# AKNA – Microtubule organization protein AKNA in Homo sapiens [Q7Z591]

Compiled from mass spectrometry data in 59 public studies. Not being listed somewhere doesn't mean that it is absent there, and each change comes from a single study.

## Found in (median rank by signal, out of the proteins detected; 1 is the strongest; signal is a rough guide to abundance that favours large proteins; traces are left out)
  RC-K8 cells | #1500 of 7800 (1 study)
  interventricular septum | #1300 of 5400 (1 study)
  hCMEC/D3 cells | #1200 of 3200 (1 study)
  NCI-H929 cells | #2300 of 8500 (1 study)
  umbilical cord blood | #1200 of 2200 (1 study)
  JJN-3 cells | #2600 of 8400 (1 study)
  CD4+ T cells | #2500 of 7700 (2 studies, 2300 to 2800)
  skeletal muscle | #2500 of 5100 (1 study)
  T cells | #2600 of 5300 (2 studies, 2000 to 3100)
  Ramos cells | #3100 of 6700 (2 studies, 2100 to 4100)
  KBM-7 cells | #3300 of 7500 (1 study)
  MM.1S cells | #3200 of 7000 (3 studies, 3000 to 4500)
  OCI-Ly1 cells | #3500 of 7900 (1 study)
  CD4+CCR6+ T cells | #2800 of 5000 (1 study)
  CD8+ CAR-T cells | #3200 of 6400 (1 study)
  AMO-1 cells | #3000 of 5300 (1 study)
  Hep3B2.1-7 cells | #3500 of 6600 (1 study)
  OPM-2 cells | #3800 of 8100 (1 study)
  LP-1 cells | #3900 of 8100 (1 study)
  CD34+ hematopoietic stem/progenitor cells | #3900 of 7000 (1 study)
  T-ALL cells | #4100 of 7500 (1 study)
  naive T cells | #3500 of 5400 (1 study)
  memory T cells | #3600 of 5500 (1 study)
  CD4+ CAR-T cells | #3500 of 5100 (1 study)
  mesenchymal stem cells | #4100 of 6900 (2 studies, 3100 to 5200)
  HCT116 cells | #4800 of 9000 (1 study)
  A375 cells | #4800 of 9000 (1 study)
  peripheral blood mononuclear cells | #4100 of 6300 (3 studies, 3300 to 4500)
  K562 cells | #5100 of 7800 (2 studies, 5000 to 5200)
  SEM cells | #5300 of 8100 (1 study)
  NALM-6 cells | #5500 of 8100 (1 study)
  iPSC-derived macrophages | #5900 of 9100 (1 study)

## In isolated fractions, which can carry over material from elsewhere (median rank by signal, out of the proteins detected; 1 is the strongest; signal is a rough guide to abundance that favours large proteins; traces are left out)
  KE-37 cells, centrosomes | #10 of 3000 (1 study)

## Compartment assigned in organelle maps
  mitochondrion (UniProt gives cytoplasm and cytoskeleton) | NCI-H2009 cells

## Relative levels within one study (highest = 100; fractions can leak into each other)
  haematopoietic and lymphoid cancer cell lines 100, bone cancer cell lines 40, prostate cancer cell lines 27, lung cancer cell lines 25, down to biliary tract cancer cell lines 13
  HCC1599 cells 100, BT-549 cells 90, HCC1937 cells 82, SUM185PE cells 77, down to MDA-MB-231 cells 49
  TALL-104 cells 100, KOPN-8 cells 74, CCRF-SB cells 69, COG-LL-317 cells 65, down to 697 cells 28

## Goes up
  doxycycline-induced AFG3L2 E408Q vs uninduced (DMSO), in human HEK cells with inducible His-tagged AFG3L2: 5.9-fold (n=5)
  doxycycline-induced SPG7 E409Q vs uninduced (DMSO), in human HEK cells with inducible His-tagged SPG7: 13-fold (n=5)
  dexamethasone plus spironolactone 10 µM vs solvent control, in human MM1.S multiple myeloma cells: 1.6-fold (n=4)
  IFN-γ (48 h) vs no IFN-γ, both with PTP4A1 siRNA, in human NCI-H1944 lung adenocarcinoma cells: 2.1-fold (n=3)
  compound T (48 h) vs DMSO, in human NCI-H660 cells: 1.7-fold (n=3)

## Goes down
  influenza A virus infection (18 h) vs mock, in human A549 cells: quantified only in mock (n=3)
  adrenocortical tumour vs normal adrenal tissue, in adrenal gland tissue from children: 2.9-fold (n=32)
  EBV infection (14 days) vs uninfected, in primary B cells isolated from human peripheral blood and cultured: 1.3-fold (n=3)
  EBV infection (28 days) vs uninfected, in primary B cells isolated from human peripheral blood and cultured: 1.4-fold (n=3)
  14 days on 2D polystyrene vs day 0, in CD34-positive hematopoietic stem cells from mobilized peripheral blood of healthy donors, expanded in vitro: 2.5-fold (n=4)
  14 days on 3D PDMS scaffolds vs day 0, in CD34-positive hematopoietic stem cells from mobilized peripheral blood of healthy donors, expanded in vitro: 3.6-fold (n=4)
  day 2 vs day 0 of neuronal differentiation, in H9 human embryonic stem cells differentiating into induced neurons by NGN2 induction: 2.1-fold (n=2)
  day 4 vs day 0 of neuronal differentiation, in H9 human embryonic stem cells differentiating into induced neurons by NGN2 induction: 4.7-fold (n=2)
  day 6 vs day 0 of neuronal differentiation, in H9 human embryonic stem cells differentiating into induced neurons by NGN2 induction: 5.2-fold (n=2)
  day 8 vs day 0 of neuronal differentiation, in H9 human embryonic stem cells differentiating into induced neurons by NGN2 induction: 5.7-fold (n=2); this study has 2 more such comparisons
  day 7 of neuronal induction vs undifferentiated iPSCs, in human iPSC-derived cells carrying doxycycline-inducible NGN2, cultured feeder-free: quantified only in iPSC (n=3)
  day 14 of neuronal induction vs undifferentiated iPSCs, in human iPSC-derived cells carrying doxycycline-inducible NGN2, cultured feeder-free: quantified only in iPSC (n=3)
  day 17 of differentiation vs day 0, in human induced pluripotent stem cells differentiated into keratinocytes in culture: 3.9-fold (n=5)
  CDS2 knockout vs control sgRNA, in human K562 leukemia cells: 3.1-fold (n=4)
  DOT1L inhibitor plus EZH2 inhibitor vs DMSO, in human OCI-Ly18 diffuse large B cell lymphoma cells: 1.7-fold (n=4)
  MVA infection (12 h) vs mock-infected (12 h), in PMA-differentiated human THP-1 macrophages: 1.6-fold (n=2)
  MVA infection with cytosine arabinoside (12 h) vs mock-infected (12 h), in PMA-differentiated human THP-1 macrophages: 1.6-fold (n=2)

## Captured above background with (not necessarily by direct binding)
  anti-IGF2BP3 pull-down vs control IgG, tunicamycin, in anti-IGF2BP3 or control IgG immunoprecipitates from human HCT116 cells: quantified only in IGF2BP3 tunicamycin (n=3)
  APEX2-ULK1 vs APEX2 alone, both with non-targeting siRNA, in APEX2 proximity-labelling streptavidin pull-downs from human HEK293 Flp-In T-REx cells: quantified only in APEX2-ULK1, control siRNA (n=3)
  EVI1 IP vs IgG IP, in 4x PLASS control cells, in anti-EVI1 immunoprecipitates from nuclear lysates of human MUTZ3 cells vs IgG control immunoprecipitates from nuclear lysates of human MUTZ3 cells: quantified only in EVI1 IP PLASS (n=3)
  EVI1 IP vs IgG IP, in 4x PLDLS cells, in anti-EVI1 immunoprecipitates from nuclear lysates of human MUTZ3 cells vs IgG control immunoprecipitates from nuclear lysates of human MUTZ3 cells: quantified only in EVI1 IP PLDLS (n=3)
  APEX2-ULK1 wild type vs APEX2 alone, both tethered to mitochondria, in APEX2 proximity-labelling streptavidin pull-downs from human U2OS Flp-In T-REx cells expressing mitochondria-anchored FRB-FIS1: quantified only in ULK1 wild-type (n=3)

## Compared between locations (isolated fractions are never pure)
  FOXJ1-positive vs FOXJ1-negative epithelium, in laser-microdissected epithelial cells from human fallopian tube lesions and high-grade serous carcinoma: 2.2-fold higher (n=25)

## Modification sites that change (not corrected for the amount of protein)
  S1159 phosphorylation (Q7Z591): 30 min anti-IgM stimulation vs unstimulated, both with DMSO solvent, in human BL-2 Burkitt lymphoma cells: 2.1-fold higher (n=2)
  S1173 phosphorylation (Q7Z591): 30 min anti-IgM stimulation vs unstimulated, both with DMSO solvent, in human BL-2 Burkitt lymphoma cells: 1.7-fold lower (n=2)
  S1377 phosphorylation (Q7Z591): 10% serum (10 min) vs untreated, in human DLD-1 cells: 19-fold lower (n=4)
  S1436 phosphorylation (Q7Z591): 10% serum (10 min) vs untreated, in human HepG2 cells: 35-fold lower (n=4)
  S316 phosphorylation (Q7Z591): 10% serum (10 min) vs untreated, in human HaCaT cells: 12-fold lower (n=4)
  S316 phosphorylation (Q7Z591): 10% serum (10 min) vs untreated, in human ML-1 cells: 1.5-fold lower (n=4)
  S52 phosphorylation (Q7Z591): 10% serum (10 min) vs untreated, in human DLD-1 cells: 2.7-fold lower (n=4)
  S52 phosphorylation (Q7Z591): 10% serum (10 min) vs untreated, in human HaCaT cells: 24-fold higher (n=4)
  S534 phosphorylation (Q7Z591): SCF (8 min) vs untreated, in human skin-derived mast cells cultured from skin: 2.4-fold higher (n=3)
  S534 phosphorylation (Q7Z591): SCF (30 min) vs untreated, in human skin-derived mast cells cultured from skin: 2.4-fold higher (n=3)
  S534 phosphorylation (Q7Z591): SCF (8 min) vs untreated, in human skin-derived mast cells cultured from foreskin tissue: 2.4-fold higher (n=3)
  S534 phosphorylation (Q7Z591): SCF (30 min) vs untreated, in human skin-derived mast cells cultured from foreskin tissue: 2.4-fold higher (n=3)
  S935 phosphorylation (Q7Z591): additional 10% serum (10 min) vs untreated, in human SU-DHL-4 cells: 1.9-fold higher (n=4)
  S997 phosphorylation (Q7Z591): 10% serum (10 min) vs untreated, in human HaCaT cells: 4.1-fold lower (n=4)
  T877 phosphorylation (Q7Z591): 10% serum (10 min) vs untreated, in human cardiac myocytes (HCM) in culture: 3.3-fold lower (n=4)
  Y1224 tyrosine phosphorylation (Q7Z591): CSK inhibitor (120 min) vs DMSO, in human DOHH2 B-cell lymphoma cells: 1.7-fold higher (n=3)